Title: Sus scrofa PMS1 (PMS1 homolog 1, mismatch repair system component)

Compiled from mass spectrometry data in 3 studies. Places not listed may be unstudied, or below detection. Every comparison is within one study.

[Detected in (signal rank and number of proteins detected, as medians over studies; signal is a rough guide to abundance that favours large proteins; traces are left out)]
* right ventricle | no. 920 of 5000 (1 study)
* granulosa cells | no. 1200 of 3100 (1 study)
* pancreas | no. 3800 of 6000 (1 study)